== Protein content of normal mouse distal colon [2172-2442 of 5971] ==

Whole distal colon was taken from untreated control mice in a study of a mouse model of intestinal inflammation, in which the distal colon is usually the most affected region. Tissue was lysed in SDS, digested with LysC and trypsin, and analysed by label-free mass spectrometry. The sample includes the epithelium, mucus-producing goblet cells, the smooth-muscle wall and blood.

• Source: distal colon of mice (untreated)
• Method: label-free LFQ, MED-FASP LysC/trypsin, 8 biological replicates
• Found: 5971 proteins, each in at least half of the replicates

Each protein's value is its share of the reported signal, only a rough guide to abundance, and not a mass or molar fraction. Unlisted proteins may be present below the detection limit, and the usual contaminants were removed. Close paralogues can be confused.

rank	symbol	protein id	protein name	share (ppm)	found in
2172	Tmem109	Q3UBX0	Voltage-gated monoatomic cation channel TMEM109	49	8/8
2173	Mrpl22	Q8BU88	Large ribosomal subunit protein uL22m	49	8/8
2174	Gmfb	Q9CQI3	Glia maturation factor beta	49	8/8
2175	Pnpo	Q91XF0	Pyridoxine-5'-phosphate oxidase	49	8/8
2176	Zc3hav1	Q3UPF5	Zinc finger CCCH-type antiviral protein 1	49	8/8
2177	Snrpf	P62307	Small nuclear ribonucleoprotein F	49	8/8
2178	Tax1bp3	Q9DBG9	Tax1-binding protein 3	49	8/8
2179	Sec61g	P60060	Protein transport protein Sec61 subunit gamma	49	8/8
2180	Dnajc7	Q9QYI3	DnaJ homolog subfamily C member 7	49	8/8
2181	Usp10	P52479	Ubiquitin carboxyl-terminal hydrolase 10	49	8/8
2182	Pcbd1	P61458	Pterin-4-alpha-carbinolamine dehydratase	49	8/8
2183	Acp1	Q9D358	Low molecular weight phosphotyrosine protein phosphatase	49	8/8
2184	Cops5	O35864	COP9 signalosome complex subunit 5	49	8/8
2185	Cryz	P47199	Quinone oxidoreductase	49	8/8
2186	Ccl6	P27784	C-C motif chemokine 6	49	8/8
2187	Smarcd2	Q99JR8	SWI/SNF-related matrix-associated actin-dependent regulator of chromatin subfamily D member 2	49	8/8
2188	Ndufb1	P0DN34	NADH dehydrogenase [ubiquinone] 1 beta subcomplex subunit 1	49	8/8
2189	Ces1c	P23953	Carboxylesterase 1C	49	8/8
2190	Eps15	P42567	Epidermal growth factor receptor substrate 15	48	8/8
2191	Fam114a1	Q9D281	Protein Noxp20	48	8/8
2192	Insl5	Q9WUG6	Insulin-like peptide INSL5	48	8/8
2193	Acsf3	Q3URE1	Malonate--CoA ligase ACSF3, mitochondrial	48	8/8
2194	Sap18	O55128	Histone deacetylase complex subunit SAP18	48	8/8
2195	Parp9	Q8CAS9	Protein mono-ADP-ribosyltransferase PARP9	48	8/8
2196	Actr10	Q9QZB7	Actin-related protein 10	48	8/8
2197	Lss	Q8BLN5	Lanosterol synthase	48	8/8
2198	Napg	Q9CWZ7	Gamma-soluble NSF attachment protein	48	8/8
2199	Uchl3/Uchl4	Q9JKB1	Ubiquitin carboxyl-terminal hydrolase isozyme L3	48	8/8
2200	Dpm1	O70152	Dolichol-phosphate mannosyltransferase subunit 1	48	8/8
2201	Nploc4	P60670	Nuclear protein localization protein 4 homolog	48	8/8
2202	Fkbp5	Q64378	Peptidyl-prolyl cis-trans isomerase FKBP5	48	8/8
2203	Mrpl37	Q921S7	Large ribosomal subunit protein mL37	48	8/8
2204	Pmpca	Q9DC61	Mitochondrial-processing peptidase subunit alpha	48	8/8
2205	Slc35a2	Q9R0M8	UDP-galactose translocator	47	8/8
2206	Dtx3l	Q3UIR3	E3 ubiquitin-protein ligase DTX3L	47	8/8
2207	Txndc17	Q9CQM5	Thioredoxin domain-containing protein 17	47	8/8
2208	Micu2	Q8CD10	Calcium uptake protein 2, mitochondrial	47	8/8
2209	Clic6	Q8BHB9	Chloride intracellular channel protein 6	47	8/8
2210	Stxbp2	Q64324	Syntaxin-binding protein 2	47	8/8
2211	Tmed5	Q9CXE7	Transmembrane emp24 domain-containing protein 5	47	8/8
2212	Arpp19	P56212	cAMP-regulated phosphoprotein 19	47	8/8
2213	Ppme1	Q8BVQ5	Protein phosphatase methylesterase 1	47	8/8
2214	Mtch1	Q791T5	Mitochondrial carrier homolog 1	47	8/8
2215	Ppox	P51175	Protoporphyrinogen oxidase	47	8/8
2216	B4galnt3	Q6L8S8	Beta-1,4-N-acetylgalactosaminyltransferase 3	47	8/8
2217	Exosc6	Q8BTW3	Exosome complex component MTR3	47	8/8
2218	Sod3	O09164	Extracellular superoxide dismutase [Cu-Zn]	46	8/8
2219	Pdp2	Q504M2	[Pyruvate dehydrogenase [acetyl-transferring]]-phosphatase 2, mitochondrial	46	8/8
2220	Mrpl9	Q99N94	Large ribosomal subunit protein bL9m	46	8/8
2221	Slirp	Q9D8T7	SRA stem-loop-interacting RNA-binding protein, mitochondrial	46	8/8
2222	Prxl2b	Q9DB60	Prostamide/prostaglandin F synthase	46	8/8
2223	Tmco1	Q921L3	Calcium load-activated calcium channel	46	8/8
2224	Nutf2	P61971	Nuclear transport factor 2	46	8/8
2225	Pi4ka	E9Q3L2	Phosphatidylinositol 4-kinase alpha	46	8/8
2226	Casp3	P70677	Caspase-3	46	8/8
2227	S100a13	P97352	Protein S100-A13	46	8/8
2228	Ubl4a	P21126	Ubiquitin-like protein 4A	46	8/8
2229	Sun1	Q9D666	SUN domain-containing protein 1	46	8/8
2230	Kpna2	P52293	Importin subunit alpha-1	46	8/8
2231	Gopc	Q8BH60	Golgi-associated PDZ and coiled-coil motif-containing protein	46	8/8
2232	Cygb	Q9CX80	Cytoglobin	46	8/8
2233	Lrrfip2	Q91WK0	Leucine-rich repeat flightless-interacting protein 2	46	8/8
2234	Arhgdib	Q61599	Rho GDP-dissociation inhibitor 2	46	8/8
2235	Cela1	Q91X79	Chymotrypsin-like elastase family member 1	46	8/8
2236	Srm	Q64674	Spermidine synthase	46	8/8
2237	Fadd	Q61160	FAS-associated death domain protein	46	8/8
2238	U2af1	Q9D883	Splicing factor U2AF 35 kDa subunit	46	8/8
2239	Sorl1	O88307	Sortilin-related receptor	46	8/8
2240	Ssh3	Q8K330	Protein phosphatase Slingshot homolog 3	46	8/8
2241	Dennd4c	A6H8H2	DENN domain-containing protein 4C	46	8/8
2242	Eif1	P48024	Eukaryotic translation initiation factor 1	46	8/8
2243	Mrps27	Q8BK72	Small ribosomal subunit protein mS27	45	8/8
2244	Cul5	Q9D5V5	Cullin-5	45	8/8
2245	Tmem87a	Q8BXN9	Transmembrane protein 87A	45	8/8
2246	Fam98b	Q80VD1	Protein FAM98B	45	8/8
2247	Necap2	Q9D1J1	Adaptin ear-binding coat-associated protein 2	45	8/8
2248	Tbl2	Q9R099	Transducin beta-like protein 2	45	8/8
2249	Ints3	Q7TPD0	Integrator complex subunit 3	45	8/8
2250	Keap1	Q9Z2X8	Kelch-like ECH-associated protein 1	45	8/8
2251	Ppp1r12c	Q3UMT1	Protein phosphatase 1 regulatory subunit 12C	45	8/8
2252	Anapc1	P53995	Anaphase-promoting complex subunit 1	45	8/8
2253	Dym	Q8CHY3	Dymeclin	45	8/8
2254	Eci2	Q9WUR2	Enoyl-CoA delta isomerase 2	45	8/8
2255	Dap3	Q9ER88	Small ribosomal subunit protein mS29	45	8/8
2256	Rpl39	P62892	Large ribosomal subunit protein eL39	45	8/8
2257	Metap1	Q8BP48	Methionine aminopeptidase 1	45	8/8
2258	Fbln1	Q08879	Fibulin-1	45	8/8
2259	Mrpl1	Q99N96	Large ribosomal subunit protein uL1m	45	8/8
2260	Ddrgk1	Q80WW9	DDRGK domain-containing protein 1	45	8/8
2261	Cyp4f40	G3UW81	Cytochrome P450, family 4, subfamily f, polypeptide 40	45	8/8
2262	Ttr	P07309	Transthyretin	45	8/8
2263	Sdf2l1	Q9ESP1	Stromal cell-derived factor 2-like protein 1	45	8/8
2264	Akap13	E9Q394	A-kinase anchor protein 13	45	8/8
2265	Snw1	Q9CSN1	SNW domain-containing protein 1	45	8/8
2266	Farp2	Q91VS8	FERM, ARHGEF and pleckstrin domain-containing protein 2	45	8/8
2267	Mtap	Q9CQ65	S-methyl-5'-thioadenosine phosphorylase	45	8/8
2268	Sar1b	Q9CQC9	Small COPII coat GTPase SAR1B	45	8/8
2269	Bpnt2	Q80V26	Golgi-resident adenosine 3',5'-bisphosphate 3'-phosphatase	45	8/8
2270	Sytl1	Q99N80	Synaptotagmin-like protein 1	45	8/8
2271	Luzp1	Q8R4U7	Leucine zipper protein 1	45	8/8
2272	Tprn	A2AI08	Taperin	45	8/8
2273	Pml	Q60953	Protein PML	45	8/8
2274	Iah1	Q9DB29	Isoamyl acetate-hydrolyzing esterase 1 homolog	44	8/8
2275	Sephs1	Q8BH69	Selenide, water dikinase 1	44	8/8
2276	Ubtf	P25976	Nucleolar transcription factor 1	44	8/8
2277	Smad4	P97471	Mothers against decapentaplegic homolog 4	44	8/8
2278	Eef1e1	Q9D1M4	Eukaryotic translation elongation factor 1 epsilon-1	44	8/8
2279	Rdh14	Q9ERI6	Retinol dehydrogenase 14	44	8/8
2280	Nudcd1	Q6PIP5	NudC domain-containing protein 1	44	8/8
2281	Prrc2a	Q7TSC1	Protein PRRC2A	44	8/8
2282	Tha1	Q6XPS7	L-threonine aldolase	44	8/8
2283	Galnt10	Q6P9S7	Polypeptide N-acetylgalactosaminyltransferase 10	44	8/8
2284	Ubqln4	Q99NB8	Ubiquilin-4	44	8/8
2285	Heatr5b	Q8C547	HEAT repeat-containing protein 5B	44	8/8
2286	Chordc1	Q9D1P4	Cysteine and histidine-rich domain-containing protein 1	44	8/8
2287	Ahcyl1	Q80SW1	S-adenosylhomocysteine hydrolase-like protein 1	44	8/8
2288	Fermt1	P59113	Fermitin family homolog 1	44	8/8
2289	H2bc21	Q64524	Histone H2B type 2-E	44	8/8
2290	Sel1l	Q9Z2G6	Protein sel-1 homolog 1	44	8/8
2291	Csk	P41241	Tyrosine-protein kinase CSK	44	8/8
2292	Cnp	P16330	2',3'-cyclic-nucleotide 3'-phosphodiesterase	44	8/8
2293	Ipo4	Q8VI75	Importin-4	44	8/8
2294	Nmral1	Q8K2T1	NmrA-like family domain-containing protein 1	44	8/8
2295	Lsm14a	Q8K2F8	Protein LSM14 homolog A	44	8/8
2296	Tppp	Q7TQD2	Tubulin polymerization-promoting protein	44	8/8
2297	Macroh2a2	Q8CCK0	Core histone macro-H2A.2	44	8/8
2298	Gltp	Q9JL62	Glycolipid transfer protein	44	8/8
2299	Irgq	Q8VIM9	Immunity-related GTPase family Q protein	44	8/8
2300	Camsap3	Q80VC9	Calmodulin-regulated spectrin-associated protein 3	44	8/8
2301	Trp53i11	Q4QQM4	Tumor protein p53-inducible protein 11	44	8/8
2302	H2ac20/Hist2h2aa1	Q64523	Histone H2A type 2-C	44	8/8
2303	Hmgb3	O54879	High mobility group protein B3	44	8/8
2304	Mgat4c	Q9D306	Alpha-1,3-mannosyl-glycoprotein 4-beta-N-acetylglucosaminyltransferase C	44	8/8
2305	Pigt	Q8BXQ2	GPI-anchor transamidase component PIGT	44	8/8
2306	Cav2	Q9WVC3	Caveolin-2	44	8/8
2307	Egfr	Q01279	Epidermal growth factor receptor	44	8/8
2308	Inpp1	P49442	Inositol polyphosphate 1-phosphatase	44	8/8
2309	Tmem205	Q91XE8	Transmembrane protein 205	44	8/8
2310	Sympk	Q80X82	Symplekin	44	8/8
2311	Shpk	Q9D5J6	Sedoheptulokinase	43	8/8
2312	Trim31	Q8R0K2	E3 ubiquitin-protein ligase TRIM31	43	8/8
2313	Col4a2	P08122	Collagen alpha-2(IV) chain	43	8/8
2314	Mbd2	Q9Z2E1	Methyl-CpG-binding domain protein 2	43	8/8
2315	Baz1b	Q9Z277	Tyrosine-protein kinase BAZ1B	43	8/8
2316	Gpx3	P46412	Glutathione peroxidase 3	43	8/8
2317	Ephx2	P34914	Bifunctional epoxide hydrolase 2	43	8/8
2318	Arhgef1	Q61210	Rho guanine nucleotide exchange factor 1	43	8/8
2319	Kbtbd11	Q8BNW9	Kelch repeat and BTB domain-containing protein 11	43	8/8
2320	Gnl1	P36916	Guanine nucleotide-binding protein-like 1	43	8/8
2321	Epx	P49290	Eosinophil peroxidase	43	8/8
2322	Ubqln2	Q9QZM0	Ubiquilin-2	43	8/8
2323	Cct6b	Q61390	T-complex protein 1 subunit zeta-2	43	8/8
2324	Fgb	Q8K0E8	Fibrinogen beta chain	43	8/8
2325	Ap2s1	P62743	AP-2 complex subunit sigma	43	8/8
2326	Nucb2	P81117	Nucleobindin-2	43	8/8
2327	Exoc4	O35382	Exocyst complex component 4	43	8/8
2328	Srpk1	O70551	SRSF protein kinase 1	43	8/8
2329	Ndufa11	Q9D8B4	NADH dehydrogenase [ubiquinone] 1 alpha subcomplex subunit 11	43	8/8
2330	Gsk3b	Q9WV60	Glycogen synthase kinase-3 beta	43	8/8
2331	Lama2	Q60675	Laminin subunit alpha-2	43	8/8
2332	Celf1	P28659	CUGBP Elav-like family member 1	43	8/8
2333	Tomm22	Q9CPQ3	Mitochondrial import receptor subunit TOM22 homolog	43	8/8
2334	Usp15	Q8R5H1	Ubiquitin carboxyl-terminal hydrolase 15	43	8/8
2335	Sub1	P11031	Activated RNA polymerase II transcriptional coactivator p15	43	8/8
2336	Rbm8a	Q9CWZ3	RNA-binding protein 8A	43	8/8
2337	Lamp1	P11438	Lysosome-associated membrane glycoprotein 1	43	8/8
2338	Tmem102	Q3UPR7	Transmembrane protein 102	43	8/8
2339	Cnn3	Q9DAW9	Calponin-3	43	8/8
2340	Iba57	Q8CAK1	Iron-sulfur cluster assembly factor IBA57, mitochondrial	43	8/8
2341	Arih1	Q9Z1K5	E3 ubiquitin-protein ligase ARIH1	43	8/8
2342	Atp6v1c1	Q9Z1G3	V-type proton ATPase subunit C 1	43	8/8
2343	Zmpste24	Q80W54	CAAX prenyl protease 1 homolog	43	8/8
2344	Dars2	Q8BIP0	Aspartate--tRNA ligase, mitochondrial	42	8/8
2345	Ces2g	E9PV38	Carboxylic ester hydrolase	42	8/8
2346	Supt6h	Q62383	Transcription elongation factor SPT6	42	8/8
2347	Nup85	Q8R480	Nuclear pore complex protein Nup85	42	8/8
2348	Sts	P50427	Steryl-sulfatase	42	8/8
2349	Sema4b	Q62179	Semaphorin-4B	42	8/8
2350	Npc2	Q9Z0J0	NPC intracellular cholesterol transporter 2	42	8/8
2351	Mrpl38	Q8K2M0	Large ribosomal subunit protein mL38	42	8/8
2352	Ormdl2	Q9CQZ0	ORM1-like protein 2	42	8/8
2353	Dock6	Q8VDR9	Dedicator of cytokinesis protein 6	42	8/8
2354	Sult2b1	O35400	Sulfotransferase 2B1	42	8/8
2355	Rdh11	Q9QYF1	Retinol dehydrogenase 11	42	8/8
2356	Gtf2i	Q9ESZ8	General transcription factor II-I	42	8/8
2357	Gpx4	O70325	Phospholipid hydroperoxide glutathione peroxidase GPX4	42	8/8
2358	Drg2	Q9QXB9	Developmentally-regulated GTP-binding protein 2	42	8/8
2359	Ppp6c	Q9CQR6	Serine/threonine-protein phosphatase 6 catalytic subunit	42	8/8
2360	Col1a1	P11087	Collagen alpha-1(I) chain	42	8/8
2361	Smad2	Q62432	Mothers against decapentaplegic homolog 2	42	8/8
2362	Pkn1	P70268	Serine/threonine-protein kinase N1	42	8/8
2363	Apoa4	P06728	Apolipoprotein A-IV	42	8/8
2364	Syap1	Q9D5V6	Synapse-associated protein 1	42	8/8
2365	Skic2	Q6NZR5	Superkiller complex protein 2	42	8/8
2366	Hectd4	E9Q2E4	HECT domain E3 ubiquitin protein ligase 4	42	8/8
2367	Fech	P22315	Ferrochelatase, mitochondrial	42	8/8
2368	Ppp4r3a	Q6P2K6	Serine/threonine-protein phosphatase 4 regulatory subunit 3A	42	8/8
2369	Cops8	Q8VBV7	COP9 signalosome complex subunit 8	42	8/8
2370	Tom1l2	Q5SRX1	TOM1-like protein 2	42	8/8
2371	Ccz1	Q8C1Y8	Vacuolar fusion protein CCZ1 homolog	42	8/8
2372	Ddx23	D3Z0M9	Probable ATP-dependent RNA helicase DDX23	42	8/8
2373	Kif2a	P28740	Kinesin-like protein KIF2A	42	8/8
2374	Atl2	Q6PA06	Atlastin-2	42	8/8
2375	Pak4	Q8BTW9	Serine/threonine-protein kinase PAK 4	42	8/8
2376	Nup214	Q80U93	Nuclear pore complex protein Nup214	42	8/8
2377	Ppp1r14a	Q91VC7	Protein phosphatase 1 regulatory subunit 14A	42	8/8
2378	Cmtr1	Q9DBC3	Cap-specific mRNA (nucleoside-2'-O-)-methyltransferase 1	42	8/8
2379	Stom	P54116	Stomatin	42	8/8
2380	Cyp20a1	Q8BKE6	Cytochrome P450 20A1	42	8/8
2381	Sart1	Q9Z315	U4/U6.U5 tri-snRNP-associated protein 1	42	8/8
2382	Adipoq	Q60994	Adiponectin	42	8/8
2383	Lgmn	O89017	Legumain	42	8/8
2384	Rars2	Q3U186	Probable arginine--tRNA ligase, mitochondrial	42	8/8
2385	Eefsec	Q9JHW4	Selenocysteine-specific elongation factor	41	8/8
2386	Tmlhe	Q91ZE0	Trimethyllysine dioxygenase, mitochondrial	41	8/8
2387	Dhodh	O35435	Dihydroorotate dehydrogenase (quinone), mitochondrial	41	8/8
2388	Prcp	Q7TMR0	Lysosomal Pro-X carboxypeptidase	41	8/8
2389	Smu1	Q3UKJ7	WD40 repeat-containing protein SMU1	41	8/8
2390	Coq6	Q8R1S0	Ubiquinone biosynthesis monooxygenase COQ6, mitochondrial	41	8/8
2391	Atp6v0a2	P15920	V-type proton ATPase 116 kDa subunit a 2	41	8/8
2392	Rad21	Q61550	Double-strand-break repair protein rad21 homolog	41	8/8
2393	Cops6	O88545	COP9 signalosome complex subunit 6	41	8/8
2394	Tmem167a	Q9CR64	Protein kish-A	41	7/8
2395	Ptprk	P35822	Receptor-type tyrosine-protein phosphatase kappa	41	8/8
2396	Ampd3	O08739	AMP deaminase 3	41	8/8
2397	Xrcc5	P27641	X-ray repair cross-complementing protein 5	41	8/8
2398	Rhpn2	Q8BWR8	Rhophilin-2	41	8/8
2399	Muc17	E9PWP7	Mucin 17, cell surface associated	41	8/8
2400	Usp47	Q8BY87	Ubiquitin carboxyl-terminal hydrolase 47	41	8/8
2401	Syk	P48025	Tyrosine-protein kinase SYK	41	8/8
2402	Mia2	H3BK44	MIA SH3 domain ER export factor 2	41	8/8
2403	Rpa1	Q8VEE4	Replication protein A 70 kDa DNA-binding subunit	41	8/8
2404	Ado	Q6PDY2	2-aminoethanethiol dioxygenase	41	8/8
2405	Arhgap17	Q3UIA2	Rho GTPase-activating protein 17	41	8/8
2406	Bcs1l	Q9CZP5	Mitochondrial chaperone BCS1	41	8/8
2407	Mov10	P23249	Putative helicase MOV-10	41	8/8
2408	Bzw2	Q91VK1	eIF5-mimic protein 1	41	8/8
2409	Yipf3	Q3UDR8	Protein YIPF3	41	8/8
2410	Appl1	Q8K3H0	DCC-interacting protein 13-alpha	41	8/8
2411	Cd63	P41731	CD63 antigen	41	7/8
2412	Bcam	Q9R069	Basal cell adhesion molecule	41	8/8
2413	Ptrh2	Q8R2Y8	Peptidyl-tRNA hydrolase 2, mitochondrial	41	8/8
2414	Gapvd1	Q6PAR5	GTPase-activating protein and VPS9 domain-containing protein 1	41	8/8
2415	Lactb2	Q99KR3	Endoribonuclease LACTB2	41	8/8
2416	Ufsp2	Q99K23	Ufm1-specific protease 2	41	8/8
2417	Pxn	Q8VI36	Paxillin	41	8/8
2418	Twf2	Q9Z0P5	Twinfilin-2	41	8/8
2419	Ctss	O70370	Cathepsin S	40	8/8
2420	Steap3	Q8CI59	Metalloreductase STEAP3	40	8/8
2421	Trappc5	Q9CQA1	Trafficking protein particle complex subunit 5	40	8/8
2422	Ggt5	Q9Z2A9	Glutathione hydrolase 5 proenzyme	40	8/8
2423	Slc30a7	Q9JKN1	Zinc transporter 7	40	8/8
2424	Psmg2	Q9EST4	Proteasome assembly chaperone 2	40	8/8
2425	Clcn2	Q9R0A1	Chloride channel protein 2	40	8/8
2426	St3gal4	Q91Y74	CMP-N-acetylneuraminate-beta-galactosamide-alpha-2,3-sialyltransferase 4	40	8/8
2427	Mtco1	P00397	Cytochrome c oxidase subunit 1	40	8/8
2428	Lrpap1	P55302	Alpha-2-macroglobulin receptor-associated protein	40	8/8
2429	Mttp	O08601	Microsomal triglyceride transfer protein large subunit	40	8/8
2430	Commd9	Q8K2Q0	COMM domain-containing protein 9	40	8/8
2431	Ptpn6	P29351	Tyrosine-protein phosphatase non-receptor type 6	40	8/8
2432	Csnk2b	P67871	Casein kinase II subunit beta	40	8/8
2433	Pdhx	Q8BKZ9	Pyruvate dehydrogenase protein X component, mitochondrial	40	8/8
2434	Fkbp8	O35465	Peptidyl-prolyl cis-trans isomerase FKBP8	40	8/8
2435	Cd44	P15379	CD44 antigen	40	8/8
2436	Decr2	Q9WV68	Peroxisomal 2,4-dienoyl-CoA reductase [(3E)-enoyl-CoA-producing]	40	8/8
2437	S100a4	P07091	Protein S100-A4	40	8/8
2438	Cdipt	Q8VDP6	CDP-diacylglycerol--inositol 3-phosphatidyltransferase	40	8/8
2439	Nfkb2	Q9WTK5	Nuclear factor NF-kappa-B p100 subunit	40	8/8
2440	Ctps1	P70698	CTP synthase 1	40	8/8
2441	St6gal1	Q64685	Beta-galactoside alpha-2,6-sialyltransferase 1	40	8/8
2442	Rabgap1	A2AWA9	Rab GTPase-activating protein 1	40	8/8